# Fucose mutarotase (FUOM), Equus caballus

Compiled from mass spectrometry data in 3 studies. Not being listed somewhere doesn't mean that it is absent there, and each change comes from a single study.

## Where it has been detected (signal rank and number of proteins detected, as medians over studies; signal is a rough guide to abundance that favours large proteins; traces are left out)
• left atrium — rank 1500 of 3100 (1 study)
• left ventricle — rank 1700 of 2700 (1 study)
• right atrium — rank 2400 of 3900 (2 studies, 1500 to 3300)
• myofibroblasts — rank 2200 of 3200 (1 study)